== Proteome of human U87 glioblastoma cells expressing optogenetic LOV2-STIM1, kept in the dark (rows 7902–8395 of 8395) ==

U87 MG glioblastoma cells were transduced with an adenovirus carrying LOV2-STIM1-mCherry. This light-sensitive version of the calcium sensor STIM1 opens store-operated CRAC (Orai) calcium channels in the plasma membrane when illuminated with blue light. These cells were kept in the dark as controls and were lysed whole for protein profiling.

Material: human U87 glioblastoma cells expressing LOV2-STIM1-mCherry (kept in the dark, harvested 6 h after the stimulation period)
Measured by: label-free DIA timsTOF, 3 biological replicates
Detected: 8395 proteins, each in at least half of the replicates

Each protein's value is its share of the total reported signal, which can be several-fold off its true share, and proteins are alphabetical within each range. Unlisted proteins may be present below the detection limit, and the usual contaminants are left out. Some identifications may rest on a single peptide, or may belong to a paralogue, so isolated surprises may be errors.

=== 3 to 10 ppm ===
A8MUA0, Putative UPF0607 protein ENSP00000381514
ABHD17A
ABRACL
ACTL8
ADAMTS12
ADIPOR1
ADNP2
ADPRH
AKIRIN1
ALPK1
ANKRD16
ANKRD22
AP1G2
AP3B2
APOBEC3F
APOL6
APPBP2
ARHGAP28
ARHGAP29
ARID5B
ARL4D
ARMC7
ARRDC1
ARSI
ASNSD1
ATP10D
ATP6V0C
AURKAIP1
B3GALNT2
BDP1
BICD1
BMAL2
BMPR1A
BRI3
BTN3A2
CACNB3
CCDC136
CCDC14
CCDC32
CDC25B
CDPF1
CELSR1
CEP63
CEP95
CERK
CFI
CGB1
CHCHD5
CHTF8
CNN1
COA8
COP1
CRY1
CRYM
CTTNBP2
CYSRT1
DAGLA
DDR1
DEPDC1
DEPDC1B
DEPDC7
DGAT1
DNAL1
DONSON
DPH7
DTX3
DVL3
DYM
DYNC2H1
E2F1
E2F3
EBF2
EEPD1
EME1
ENDOV
ERCC8
EXO1
FAM161A
FAM20A
FAS
FASTK
FBXO33
FBXW2
FHAD1
FOXP4
GAB1
GABPB1
GAREM1
GPBP1L1
GPR68
GPRASP2
GTF3A
GXYLT2
HDAC8
HDHD3
HLA-H
HPDL
IDNK
IGF2
IL36RN
IMMP1L
ING2
INO80B
INO80D
INPP5A
IQGAP2
ITFG2
ITGA4
ITPKC
KCTD1
KCTD7
KDELR1
KIAA0586
KIAA0753
KIAA1549L
KIF3C
KIF4B
KLF5
KRT7
LCA5
LIPE
LMCD1
LRP6
MAGEH1
MAML1
MAPKBP1
METTL8
MEX3C
MIS18BP1
MNT
MOCOS
MORC4
MPO
MR1
MTMR4
MYNN
NACA4P
NCOA7
NDUFAF8
NECTIN3
NET1
NFKBIL1
NRGN
NSUN3
NXPE3
OAF
PAQR4
PCDHGA12
PCGF1
PDCD7
PEX2
PHLPP2
PLPP2
PLSCR4
POSTN
PPP1R3D
PPRC1
PRR14L
PSKH2
PSMC3IP
PTER
PTS
PUSL1
PVALB
RAD52
RADX
RASSF7
RBM41
RGS19
RNASE7
RNF112
RNF145
RNF19A
RNF19B
RNFT2
RPAP2
RPS6KA5
RTEL1
RTKN
SCAPER
SCARA3
SDHAF4
SEMG1
SENP6
SERF2
SETD1B
SFN
SH3BGR
SH3RF2
SIAE
SIK3
SIPA1L2
SKA2
SKI
SLC39A7
SLC41A1
SLC8A1
SMAD1
SMIM8
SMYD4
SNAI2
SNAPC3
SNAPC5
SPIN2B
SREK1IP1
SRGAP3
SS18L1
STARD8
STEAP2
STRADA
STYX
SUMO3
TACC2
TBC1D22B
TCHP
TEDC1
TENT5A
TEP1
TEPSIN
TEX261
TFDP2
TFPT
TGFB2
TM4SF19
TMEM106A
TMEM14DP
TMEM222
TMEM53
TNFRSF21
TOMM6
TRAIP
TRAPPC14
TRDMT1
TRIM14
TRMT10A
TYMP
UBE3D
UBXN2B
UPRT
USP38
USP40
VEZT
VHL
ZBTB14
ZC3HAV1L
ZDHHC2
ZDHHC21
ZER1
ZKSCAN4
ZNF276
ZNF407
ZNF460
ZRANB3

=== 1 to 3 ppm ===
ABAT
ABCC12
ABCC9
ABCD1
ABHD14A
ACOT2
AKIP1
ARHGAP19
ARL16
ARL5B
ARSJ
ATG10
ATG4C
ATP1A3
ATP2B2
ATXN7L3
B3GALNT1
BBS4
BGN
C18orf21
C2CD2L
C2orf42
CARD6
CBARP
CBX7
CCDC77
CD302
CDC42SE2
CDS2
CEP162
CFLAR
CGRRF1
CHST2
CKM
CLCN2
CLCN4
CLEC3B
COL16A1
CPAP
CPM
CRIPT
CRY2
CSPP1
DCAF12
DEDD
DGCR2
DLX1
DNAH10
DPM3
DTD2
DTWD2
E4F1
EFNB1
EIF4EBP2
ELMOD1
EPB41L5
EPM2A
ERG28
EVC
EVC2
FAM193B
FEM1C
FGD3
FGGY
FICD
FJX1
GALNT9
GK5
GLIS3
GRM1
GTF2A2
HGF
HHIPL2
HIGD2A
HIVEP3
IQCB1
IQCG
JDP2
JPH1
KAT6B
KATNIP
KLF3
KLHL29
KLK10
KMT5A
KPNA5
KPTN
LAYN
LIMK2
LTBR
MAFK
MAGEC2
MFSD12
MIEF2
MINDY2
MOSPD3
MSANTD3
MT-CO3
MTSS2
N4BP2
NANP
NBPF8
NCCRP1
NCOA1
NFKBIZ
NFYA
NIPA2
NLRC5
NUDT13
NUDT14
OIP5
OLFML2B
OSER1
PAN2
PARD6B
PCDHB13
PDE2A
PDE7A
PEMT
PET117
PHACTR2
PIGQ
PKP1
PKP3
PLAT
POGK
POLK
POLR3K
PRICKLE3
PRIMPOL
PRKAR1B
PSMG4
PYURF
RALYL
RAVER2
RECK
RELB
REPS2
RIN3
RNF111
RNF139
RNF216
ROGDI
RPP25
RXRA
RYBP
S100P
SAMTOR
SAP30L
SBNO2
SCLT1
SCML1
SEMA4D
SEMA6A
SERPINA12
SESN1
SETD9
SHANK1
SLC20A2
SLC35A1
SLC35F5
SLC36A4
SLC41A2
SLC4A8
SLC6A17
SLC9A7
SLCO4A1
SLF1
SMAD2
SMIM11
SMIM26
SMIM29
SPOCD1
STK36
TADA2A
TDP2
TGDS
TMCO6
TMEM171
TMEM175
TMEM179B
TMEM50A
TMEM98
TNIP3
TNMD
TRIML2
TSC22D3
TSHZ3
TSPAN31
TTC12
TULP4
UBE2D2
UBE2W
UMAD1
USP12
USP35
VPS9D1
YAF2
YOD1
ZBED1
ZBED5
ZBTB3
ZFAND3
ZGRF1
ZNF121
ZNF16
ZNF286A
ZNF35
ZNF358
ZNF414
ZNF521
ZNF526
ZNF639
ZNF710
ZNF740
ZNF76
ZNF771
ZNF784
ZNF845
ZNF98
ZSCAN20
ZSCAN5A

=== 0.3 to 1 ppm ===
ADCY7
AOPEP
ARNT2
ATP1A4
CENPW
DCLK2
DLG3
FAM219A
FAM219B
NBEAL2
RCBTB1
SANBR
SPRING1
SWI5
TLR2
TMEM39A
TNFRSF1A
ZNF48
ZSCAN12